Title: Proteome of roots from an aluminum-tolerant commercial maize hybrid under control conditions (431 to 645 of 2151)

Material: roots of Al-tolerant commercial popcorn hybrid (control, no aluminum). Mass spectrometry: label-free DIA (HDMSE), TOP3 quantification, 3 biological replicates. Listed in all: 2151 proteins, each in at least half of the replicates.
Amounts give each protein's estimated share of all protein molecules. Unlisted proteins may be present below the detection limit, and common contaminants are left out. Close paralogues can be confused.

431. HSP70 – Heat shock 70 kDa protein [P11143] — 0.063%
432. ZEAMMB73_Zm00001d047797 – UDP-glucuronic acid decarboxylase 5 [A0A1D6PDH9] — 0.063%
433. LOC100279567 – Flavoprotein wrbA [B6T4R2] — 0.063%
434. LOC100283015 – Methylthioribose kinase [A0A1D6JHK7] — 0.063%
435. LOC103647733 – O-Glycosyl hydrolase family 17 protein [A0A1D6EXK7] — 0.063%
436. LOC100193720 – 40S ribosomal protein S25-1 [B4FG22] — 0.063%
437. LOC100282431 – Peroxidase [A0A1D6KAW3] — 0.063%
438. LOC100282854 – Dehydrogenase/reductase SDR family member 2 [A0A1D6HXF7] — 0.063%
439. LOC100193263 – 40S ribosomal protein S26 [A0A1D6L9A0] — 0.062%
440. LOC732791 – Pyruvate dehydrogenase E1 component subunit alpha [B4FGJ4] — 0.062%
441. ZEAMMB73_Zm00001d018090 – Annexin [A0A1D6HKP7] — 0.062%
442. ZEAMMB73_Zm00001d032458 – Cytochrome P450 family 87 subfamily A polypeptide 6 [A0A1D6KQU8] — 0.062%
443. LOC100273118 – 40S ribosomal protein S3a [B4FAV3] — 0.062%
444. LOC100275940 – Nucleic acid-binding OB-fold-like protein [B6T1R4] — 0.062%
445. LOC100193335 – Ras-related protein RABA2a [B4FEN1] — 0.061%
446. LOC100273420 – Farnesyl diphosphate synthase3 [B4FVE3] — 0.061%
447. LOC103632841 – Mitochondrial phosphate carrier protein 2 mitochondrial [A0A1D6I5Q9] — 0.061%
448. LOC100272855 – T-complex protein 1 subunit eta [B4FBP0] — 0.061%
449. ZEAMMB73_Zm00001d018349 – T-complex protein 1 subunit alpha [A0A1D6HN04] — 0.061%
450. atp8 – ATPase subunit 8 [Q6R9G5] — 0.061%
451. ZEAMMB73_Zm00001d029558 – Pathogenesis-related protein 1 [A0A1D6K5Y8] — 0.061%
452. ZEAMMB73_Zm00001d024194 – Aspartic proteinase A1 [A0A1D6IXX2] — 0.06%
453. LOC100286074 – 60S ribosomal protein L18a [B6T1D8] — 0.06%
454. LOC100381846 – Glutamate--cysteine ligase [K7VI04] — 0.06%
455. LOC542610 – Ribosomal protein L26 [A0A1D6MLR1] — 0.06%
456. LOC100272801 – Trans-cinnamate 4-monooxygenase [B4FQS9] — 0.059%
457. ZEAMMB73_Zm00001d018632 – Pyridoxal 5'-phosphate synthase-like subunit PDX1.2 [A0A1D6HR41] — 0.059%
458. ZEAMMB73_Zm00001d037538 – Arginine--tRNA ligase chloroplastic/mitochondrial [A0A1D6LYR0] — 0.059%
459. ZEAMMB73_Zm00001d027490 – Plasma membrane ATPase [A0A1D6JMJ0] — 0.059%
460. PIP2-4 – Aquaporin PIP2-4 [Q9ATM6] — 0.059%
461. ZEAMMB73_Zm00001d016640 – Ribonuclease [A0A1D6H9E9] — 0.059%
462. BIPE3 – Luminal-binding protein 3 [O24581] — 0.059%
463. LOC100285108 – Endoplasmin-like protein [A0A1D6LMW9] — 0.059%
464. LOC100383520 – Glycine--tRNA ligase mitochondrial 1 [C0PGQ1] — 0.059%
465. LOC100280390 – Glutathione S-transferase family protein [B8A3K1] — 0.059%
466. ZEAMMB73_Zm00001d037606 – Importin subunit alpha [A0A1D6LZC0] — 0.058%
467. ZEAMMB73_Zm00001d042323 – 40S ribosomal protein S7 [A0A1D6N2W0] — 0.058%
468. ZEAMMB73_Zm00001d049049 – Pyruvate kinase [A0A1D6PRY4] — 0.058%
469. LOC100191664 – Glycosyltransferase [B4F9P0] — 0.058%
470. LOC103635286 – ABC transporter B family member 9 [A0A1D6FJH6] — 0.058%
471. ZEAMMB73_Zm00001d023741 – Alanine--tRNA ligase [A0A1D6IVA8] — 0.058%
472. CCP2 – Cysteine proteinase 2 [Q10717] — 0.058%
473. LOC103630633 – ATP-dependent 6-phosphofructokinase [A0A1D6MAI0] — 0.057%
474. ZEAMMB73_Zm00001d042367 – Selenium-binding protein 3 [A0A1D6N397] — 0.057%
475. ZEAMMB73_Zm00001d015526 – Proteasome subunit beta [B4FMZ5] — 0.057%
476. LOC100273401 – Germin-like protein [A0A1D6L886] — 0.057%
477. LOC100381485 – ARP protein (REF) [A0A1D6I5W8] — 0.057%
478. YPTM2 – GTP-binding protein YPTM2 [Q05737] — 0.057%
479. ZEAMMB73_Zm00001d002246 – Polyketide synthesis homolog1 [A0A1D6DYL5] — 0.057%
480. ZEAMMB73_Zm00001d008727 – Phospholipase D2 [A0A1D6FF00] — 0.057%
481. ZEAMMB73_Zm00001d034097 – Cytochrome P450 family 81 subfamily D polypeptide 8 [A0A1D6L5H5] — 0.057%
482. ZEAMMB73_Zm00001d051129 – Succinate--CoA ligase [A0A1D6Q573] — 0.056%
483. ZEAMMB73_Zm00001d028183 – T-complex protein 1 subunit gamma [A0A1D6JSN3] — 0.056%
484. ZEAMMB73_Zm00001d042398 – Dolichyl-diphosphooligosaccharide--protein glycosyltransferase subunit 2 [A0A1D6N3J1] — 0.056%
485. LOC100502201 – 60S ribosomal protein L30-2 [C4J986] — 0.056%
486. ZEAMMB73_Zm00001d012495 – GDSL esterase/lipase [A0A1D6M489] — 0.056%
487. LOC100283841 – Obg-like ATPase 1 [B4FUE0] — 0.056%
488. LOC100274559 – 26S protease regulatory subunit 6A homolog A [B4FBJ7] — 0.056%
489. PER66 – Peroxidase 66 [A5H454] — 0.056%
490. ZEAMMB73_Zm00001d037818 – Phosphoribosylaminoimidazole carboxylase family protein / AIR carboxylase family protein [A0A1D6M0R1] — 0.056%
491. LOC100192106 – Patellin-1 [B4FBC9] — 0.056%
492. ZEAMMB73_Zm00001d030694 – Thaumatin-like protein [A0A1D6KE00] — 0.056%
493. LOC100501384 – MA3 domain-containing protein [A0A1D6LEN8] — 0.056%
494. PURA – Adenylosuccinate synthetase, chloroplastic [O24578] — 0.055%
495. P19950 – Small ribosomal subunit protein uS11z — 0.055%
496. ZEAMMB73_Zm00001d051685 – ADP,ATP carrier protein 2, mitochondrial [A0A1D6Q9C5] — 0.055%
497. LOC100192586 – Mannitol dehydrogenase [B4FBW5] — 0.055%
498. LOC100383885 – Putative alcohol dehydrogenase superfamily protein [C0PJR9] — 0.055%
499. ZEAMMB73_Zm00001d009640 – Malate dehydrogenase [A0A1D6FKV9] — 0.055%
500. LOC103641409 – Beta-glucosidase 17 [A0A1D6J2J3] — 0.055%
501. LOC100217298 – Aldose 1-epimerase [B4FMF7] — 0.055%
502. LOC100282862 – 40S ribosomal protein S9 [B6T7B2] — 0.055%
503. LOC100216609 – Succinate--CoA ligase [B4FIV0] — 0.055%
504. ZEAMMB73_Zm00001d015956 – NAD(P)-binding Rossmann-fold superfamily protein [B4G1Y5] — 0.054%
505. ZEAMMB73_Zm00001d043469 – Trehalose-6-phosphate synthase7 [A0A1D6NCD4] — 0.054%
506. LOC103627358 – Glycerophosphodiester phosphodiesterase GDPDL3 [A0A1D6HBU2] — 0.054%
507. ZEAMMB73_Zm00001d049597 – External alternative NAD(P)H-ubiquinone oxidoreductase B4 mitochondrial [A0A1D6PWC2] — 0.054%
508. LOC100384514 – Dihydroxy-acid dehydratase chloroplastic [C0P869] — 0.054%
509. ZEAMMB73_Zm00001d037770 – Phosphoribosylformylglycinamidine cyclo-ligase [A0A1D6M0B3] — 0.054%
510. GST1 – Glutathione S-transferase 1 [P12653] — 0.054%
511. ZEAMMB73_Zm00001d015383 – Glyceraldehyde-3-phosphate dehydrogenase [A0A1D6H1J5] — 0.054%
512. ZEAMMB73_Zm00001d008369 – Putative TCP-1/cpn60 chaperonin family protein [A0A1D6FC98] — 0.054%
513. LOC100280498 – Putative TCP-1/cpn60 chaperonin family protein isoform 1 [K7UGR2] — 0.054%
514. LOC100280325 – GDP-mannose 3,5-epimerase 2 isoform 1 [K7U9F9] — 0.054%
515. LOC100279149 – Alanine aminotransferase10 [A0A1D6F1Q8] — 0.054%
516. ZEAMMB73_Zm00001d017239 – RAN GTPase-activating protein 2 [A0A1D6HD80] — 0.053%
517. LOC100382965 – 26S proteasome non-ATPase regulatory subunit 1 homolog [A0A1D6IYV8] — 0.053%
518. LOC100272259 – Chaperonin CPN60-like 2 mitochondrial [C0HFM6] — 0.053%
519. LOC103639463 – Mitochondrial outer membrane protein porin 2 [C4IYM7] — 0.053%
520. LOC100284027 – Carnitine racemase/ catalytic [B6TPA4] — 0.053%
521. LOC542205 – DANA2 [Q5IBC6] — 0.053%
522. LOC100502178 – Fructokinase-1 [B6U666] — 0.053%
523. LOC100273650 – Putative carboxylesterase 8 [B4FWS6] — 0.053%
524. ZEAMMB73_Zm00001d004785 – Protein TPLATE [A0A1D6EHI0] — 0.053%
525. ZEAMMB73_Zm00001d033707 – Microsomal glutathione S-transferase 3 [B4FLH3] — 0.053%
526. LOC103654203 – Putative subtilase family protein [K7U9N2] — 0.053%
527. LOC100285268 – 60S ribosomal protein L26-1 [B6TPG2] — 0.052%
528. RH2 – Putative RH2 protein [Q2MJJ9] — 0.052%
529. P80617 – Unknown protein from spot 207 of 2D-PAGE of etiolated coleoptile — 0.052%
530. ZEAMMB73_Zm00001d028426 – 40S ribosomal protein S20-1 [A0A1D6JW41] — 0.052%
531. ZEAMMB73_Zm00001d024208 – Alpha-humulene/(-)-(E)-beta-caryophyllene synthase [A0A1D6IY13] — 0.052%
532. ZEAMMB73_Zm00001d022457 – Peroxidase [A0A1D6IN00] — 0.052%
533. ZEAMMB73_Zm00001d026118 – Sodium/hydrogen exchanger 2 [A0A1D6JCS4] — 0.052%
534. ZEAMMB73_Zm00001d014944 – Lactate dehydrogenase1 [A0A1D6GY22] — 0.052%
535. ZEAMMB73_Zm00001d012897 – Clathrin heavy chain 2 [A0A1D6GDT3] — 0.052%
536. ZEAMMB73_Zm00001d045295 – ACS-like protein [A0A1D6NV39] — 0.051%
537. ZEAMMB73_Zm00001d039042 – 14-3-3-like protein GF14 nu [A0A1D6MD05] — 0.051%
538. LOC100279566 – Subtilisin-like protease SBT1.4 [A0A1D6HM49] — 0.051%
539. LOC541810 – Coatomer subunit delta [Q9M640] — 0.051%
540. LOC103644157 – Aldehyde oxidase4 [A0A1D6L748] — 0.051%
541. NIR – Ferredoxin--nitrite reductase, chloroplastic [P17847] — 0.051%
542. LOC100191463 – UTP--glucose-1-phosphate uridylyltransferase [B6T4R3] — 0.051%
543. LOC100382844 – Gamma carbonic anhydrase 2 mitochondrial [C0PB60] — 0.051%
544. ZEAMMB73_Zm00001d045139 – Vacuolar proton pump homolog1 [A0A1D6NTY5] — 0.051%
545. LOC100193617 – Importin beta-like SAD2 [A0A1D6H842] — 0.051%
546. PFP-ALPHA – Pyrophosphate--fructose 6-phosphate 1-phosphotransferase subunit alpha [B7ZYR6] — 0.051%
547. ZEAMMB73_Zm00001d050526 – Importin beta-like SAD2 [A0A1D6Q235] — 0.05%
548. ZEAMMB73_Zm00001d053865 – Tyrosine-sulfated glycopeptide receptor 1 [K7UBP7] — 0.05%
549. LOC100282446 – Elongation factor 1-gamma 3 [B6T7G7] — 0.05%
550. LOC100191469 – Acyl-coenzyme A oxidase [B4F8X3] — 0.05%
551. LOC100282392 – GroES-like zinc-binding alcohol dehydrogenase family protein [A0A1D6LDQ8] — 0.05%
552. ZEAMMB73_Zm00001d006036 – Heat shock 70 kDa protein 9 mitochondrial [C4JBB8] — 0.05%
553. ZEAMMB73_Zm00001d009022 – NmrA-like negative transcriptional regulator family protein [A0A1D6FHA8] — 0.05%
554. ZEAMMB73_Zm00001d033480 – 5-methyltetrahydropteroyltriglutamate--homocysteine methyltransferase [A0A1D6KZ65] — 0.05%
555. LOC100282267 – Actin-1 [B4FPG2] — 0.05%
556. ZEAMMB73_Zm00001d048690 – Carboxypeptidase [A0A1D6PNQ4] — 0.05%
557. LOC100273204 – Putative sarcosine oxidase [B4FTJ7] — 0.049%
558. ZEAMMB73_Zm00001d023538 – Long chain acyl-CoA synthetase 9 chloroplastic [A0A1D6IU01] — 0.049%
559. LOC100194018 – USP family protein [A0A1D6LZ57] — 0.049%
560. ZEAMMB73_Zm00001d039670 – Phospholipase D1 [A0A1D6MK62] — 0.049%
561. LOC100273579 – Phenylalanine ammonia-lyase [A0A1D6HDL5] — 0.049%
562. ZEAMMB73_Zm00001d025273 – Double Clp-N motif-containing P-loop nucleoside triphosphate hydrolase superfamily protein [A0A1D6J617] — 0.049%
563. LOC100283920 – 3-hydroxyisobutyryl-CoA hydrolase-like protein 5 [B6TN48] — 0.049%
564. LOC100191848 – Ras-related protein RABD2c [B4FAE1] — 0.049%
565. ZEAMMB73_Zm00001d014124 – Cell division cycle protein 48 [A0A1D6GQ41] — 0.049%
566. ZEAMMB73_Zm00001d014957 – Translationally-controlled tumor protein-like protein [A0A1D6GY58] — 0.049%
567. LOC100191942 – Malic enzyme [C0P758] — 0.049%
568. ZEAMMB73_Zm00001d012161 – 60S ribosomal protein L5-1 homolog b [K7VA99] — 0.049%
569. LOC100284590 – Patellin-1 [C0P4T2] — 0.049%
570. ZEAMMB73_Zm00001d025240 – 2-oxoglutarate dehydrogenase E1 component [A0A1D6J5R5] — 0.049%
571. ZEAMMB73_Zm00001d014436 – 26S proteasome non-ATPase regulatory subunit 13 homolog A [A0A1D6GTE1] — 0.049%
572. ZEAMMB73_Zm00001d047736 – Asparagine synthetase [glutamine-hydrolyzing] [A0A1D6PCS4] — 0.049%
573. ZEAMMB73_Zm00001d011610 – Glutamate synthase 1 [A0A1D6G2C4] — 0.049%
574. LOC100272522 – Alkaline/neutral invertase CINV2 [A0A096RVL5] — 0.049%
575. ZEAMMB73_Zm00001d040257 – T-complex protein 1 subunit beta [A0A1D6MPG6] — 0.048%
576. ZEAMMB73_Zm00001d033552 – Plasma membrane ATPase [A0A1D6KZT1] — 0.048%
577. A0A1D6PHH8 – Peptidase beta subunit — 0.048%
578. PDIL2-2 – Protein disulfide isomerase [Q5EUD6] — 0.048%
579. LOC100276690 – 60S ribosomal protein L31 [B6SJB0] — 0.048%
580. LOC100285365 – NAD(P)H dehydrogenase (Quinone) FQR1 [B4FWD0] — 0.048%
581. ZEAMMB73_Zm00001d037448 – 60S ribosomal protein L11 [A0A1D6LXX3] — 0.048%
582. ZEAMMB73_Zm00001d050810 – 2-hydroxy-3-oxopropionate reductase [A0A1D6Q3E1] — 0.048%
583. LOC100283021 – Secretory protein [B6TDW7] — 0.048%
584. ZEAMMB73_Zm00001d047910 – V-type proton ATPase subunit a [A0A1D6PER5] — 0.048%
585. B4G0F3 – Probable bifunctional methylthioribulose-1-phosphate dehydratase/enolase-phosphatase E1 — 0.048%
586. LOC100283742 – Thioredoxin reductase [B7ZY93] — 0.048%
587. ZEAMMB73_Zm00001d036108 – Proteasome subunit beta type-6 [A0A1D6LKR5] — 0.048%
588. LOC100382511 – Alkaline/neutral invertase CINV2 [C0P5I5] — 0.048%
589. LOC100217047 – Ras-related protein RABB1a [B4FL36] — 0.048%
590. LOC100382376 – UDP-glycosyltransferase 83A1 [C0HIB0] — 0.048%
591. ZEAMMB73_Zm00001d018633 – Pyridoxal 5'-phosphate synthase-like subunit PDX1.2 [B4FRZ2] — 0.047%
592. LOC100273624 – Tropinone reductase-like protein [B4FFM6] — 0.047%
593. ZEAMMB73_Zm00001d034492 – Vacuolar protein sorting-associated protein 35 [A0A1D6L800] — 0.047%
594. LOC100193140 – Proteasome subunit alpha type [B4FDY6] — 0.047%
595. LOC100382290 – Tubulin beta chain [C0P664] — 0.047%
596. ZEAMMB73_Zm00001d035646 – Protein kinase [B6SSB7] — 0.047%
597. LOC100280536 – Protein DJ-1 homolog D [B4F871] — 0.047%
598. LOC100192485 – Fumarylacetoacetase [B4FBI6] — 0.047%
599. LOC100283964 – Malonyl CoA-acyl carrier protein transacylase [B6TNM0] — 0.047%
600. ZEAMMB73_Zm00001d032330 – Pyrophosphate-energized vacuolar membrane proton pump 1 [A0A1D6KQ26] — 0.047%
601. ZEAMMB73_Zm00001d039043 – Aspartic proteinase A1 [A0A1D6MD15] — 0.047%
602. ZEAMMB73_Zm00001d039777 – Cell number regulator 8 [A0A1D6ML43] — 0.047%
603. ZEAMMB73_Zm00001d013809 – Protein DETOXIFICATION 40 [A0A1D6GMC7] — 0.047%
604. LOC100283864 – Gibberellin receptor GID1L2 [A0A1D6LVE5] — 0.047%
605. LOC100283445 – LL-diaminopimelate aminotransferase chloroplastic [C0PB44] — 0.047%
606. LOC100282351 – 60S ribosomal protein L12 [B6T6G1] — 0.047%
607. LOC542510 – Phosphotransferase [K7VX77] — 0.046%
608. ZEAMMB73_Zm00001d040163 – Deoxy xylulose reductoisomerase1 [A0A1D6MNJ0] — 0.046%
609. LOC100193733 – Peroxidase [B4FG39] — 0.046%
610. ZEAMMB73_Zm00001d024207 – Alpha-humulene/(-)-(E)-beta-caryophyllene synthase [A0A1D6IY09] — 0.046%
611. ZEAMMB73_Zm00001d052050 – Nudix hydrolase 3 [A0A1D6QCD2] — 0.046%
612. ZEAMMB73_Zm00001d047667 – Argininosuccinate lyase chloroplastic [A0A1D6PC80] — 0.046%
613. ZEAMMB73_Zm00001d014073 – 60S ribosomal protein L23 [A0A1D6GPR5] — 0.046%
614. LOC100279194 – Acetyl-coenzyme A synthetase [A0A1D6H9J3] — 0.046%
615. LOC100282283 – Acetyl-CoA acetyltransferase, cytosolic 1 [B4F9B2] — 0.046%
616. LOC100383287 – Eukaryotic translation initiation factor 2 gamma subunit [B6TNU0] — 0.046%
617. ZEAMMB73_Zm00001d003712 – Abscisic acid stress ripening3 [A0A1D6EB22] — 0.046%
618. LOC100283417 – Peptidylprolyl isomerase [A0A1D6KJP4] — 0.046%
619. LOC541837 – Glutathione S-transferase GST 24 [Q9FQB5] — 0.046%
620. ZEAMMB73_Zm00001d002326 – Adenosylmethionine aminotransferase1 [A0A1D6DZK9] — 0.046%
621. AO2 – Indole-3-acetaldehyde oxidase [O23888] — 0.046%
622. LOC100282107 – Acyl-coenzyme A oxidase 4 peroxisomal [B4G0E0] — 0.046%
623. ZEAMMB73_Zm00001d009431 – Farnesyl pyrophosphate synthase1 [C0P3X0] — 0.046%
624. ZEAMMB73_Zm00001d028436 – V-type proton ATPase subunit a [A0A1D6JW72] — 0.046%
625. LOC100502333 – Putative acyl-CoA dehydrogenase IBR3 [A0A1D6F4B6] — 0.045%
626. LOC100280574 – V-type proton ATPase subunit H [B4FRC2] — 0.045%
627. LOC100285056 – Peroxidase [B4FY83] — 0.045%
628. ZEAMMB73_Zm00001d010970 – Isovaleryl-CoA dehydrogenase mitochondrial [A0A1D6FV54] — 0.045%
629. ZEAMMB73_Zm00001d011349 – 3-N-debenzoyl-2-deoxytaxol N-benzoyltransferase [B6TQC0] — 0.045%
630. MPAO1 – Polyamine oxidase 1 [O64411] — 0.045%
631. ZEAMMB73_Zm00001d018639 – Pentatricopeptide repeat-containing protein ELI1 chloroplastic [A0A1D6HR58] — 0.045%
632. LOC100216722 – Cysteine synthase [C0PCX2] — 0.045%
633. LOC542519 – Peptidylprolyl isomerase [Q5XLE1] — 0.045%
634. LOC100286151 – Caffeoyl-CoA O-methyltransferase 1 [B6UF45] — 0.045%
635. ZEAMMB73_Zm00001d017258 – Succinate-CoA ligase subunit beta [A0A1D6HDG3] — 0.045%
636. ZEAMMB73_Zm00001d007422 – Aminopeptidase P1 [A0A1D6F6B1] — 0.045%
637. LOC100279930 – Succinate dehydrogenase [ubiquinone] flavoprotein subunit, mitochondrial [B8A0Q6] — 0.045%
638. ZEAMMB73_Zm00001d037700 – Heat shock protein 4 [A0A1D6LZX9] — 0.045%
639. ZEAMMB73_Zm00001d019287 – Protein transport protein SEC13 homolog B [A0A1D6HWM8] — 0.044%
640. LOC107548102 – Peroxidase [D7NLB3] — 0.044%
641. ZEAMMB73_Zm00001d005090 – Clathrin heavy chain 2 [A0A1D6EJQ9] — 0.044%
642. ZEAMMB73_Zm00001d049826 – Nuclear transport factor1 [A0A1D6PYB8] — 0.044%
643. LOC100274442 – ADPATP carrier protein 1 mitochondrial [B4G119] — 0.044%
644. LOC100282748 – Aldehyde dehydrogenase family 7 member B4 [C0PHD8] — 0.044%
645. LOC100283878 – Actin-7 [B4FRH8] — 0.044%